Acetolactate synthase isozyme 3 large subunit (ilvI) in Escherichia coli

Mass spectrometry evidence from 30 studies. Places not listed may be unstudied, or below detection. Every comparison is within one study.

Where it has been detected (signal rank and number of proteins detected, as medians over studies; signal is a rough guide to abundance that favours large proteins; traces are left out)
• cultured cells [no. 500 of 1700 (26 studies, middle half 340 to 800)]
• biofilm [no. 1100 of 2400 (1 study)]

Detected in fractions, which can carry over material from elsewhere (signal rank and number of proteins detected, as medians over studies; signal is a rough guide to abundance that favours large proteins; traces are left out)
• cultured cells, protein aggregates [no. 45 of 2400 (1 study)]
• cultured cells, membranes [no. 270 of 1300 (1 study)]
• cultured cells, soluble fraction [no. 550 of 2100 (1 study)]

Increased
• periplasmic hGH production (PhoA signal peptide) vs empty vector [Escherichia coli W3110 Δrha cells carrying a rhamnose-inducible expression vector, grown in LB]: quantified only in PhoA-hGH (n=3)

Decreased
• editing-deficient IleRS vs wild-type IleRS, both with clpB deletion and valine added [Escherichia coli K-12 cells]: 1.7-fold (n=4)
• editing-deficient IleRS vs wild-type IleRS, both with clpB deletion and norvaline added [Escherichia coli K-12 cells]: 2-fold (n=4)
• valine added vs no addition, editing-deficient IleRS with clpB deletion [Escherichia coli K-12 cells]: 1.7-fold (n=4)
• norvaline added vs no addition, editing-deficient IleRS with clpB deletion [Escherichia coli K-12 cells]: 3.8-fold (n=4); this study has 2 more such comparisons
• exponential phase vs lag phase [Escherichia coli K-12 DH5α cells grown in M9LB medium]: 1.3-fold (n=3)
• sdsR deletion vs wild type [Escherichia coli K-12 MG1655 cells grown in Gutnick minimal medium and nitrogen-starved for 24 h]: 1.5-fold (n=3)
• K4M* strain vs K4e parental strain, during mevalonate production [engineered formatotrophic Escherichia coli K4 strains carrying the mevalonate pathway plasmid]: 1.5-fold (n=4)
• evolved K4Me2 vs K4e parental strain, during mevalonate production [engineered formatotrophic Escherichia coli K4 strains carrying the mevalonate pathway plasmid]: 1.8-fold (n=4)
• evolved K4Me2 vs K4e parental strain [engineered formatotrophic Escherichia coli K4 strains]: 1.5-fold (n=3)
• glucose plus casamino acids vs glucose only, wild type [Escherichia coli BW25113 cells grown in M9 minimal medium]: 43-fold (n=3)
• glucose plus casamino acids vs glucose only, argR deletion [Escherichia coli BW25113 cells grown in M9 minimal medium]: 20-fold (n=3)
• strain LY177 vs strain BW25113, both in glucose [Escherichia coli cells grown in M9 minimal medium]: 1.7-fold (n=3)
• glucose plus casamino acids vs glucose only, strain LY177 [Escherichia coli cells grown in M9 minimal medium]: quantified only in LY177 glucose (n=3)
• tolC ybjP double deletion vs wild type, stationary phase [Escherichia coli BW25113 cells grown in Mueller Hinton broth, stationary phase]: 1.5-fold (n=3)
• Resc4 expression vs natural metC expression [soluble fraction of E. coli delta metC cells grown in minimal medium to stationary phase]: 2-fold (n=3)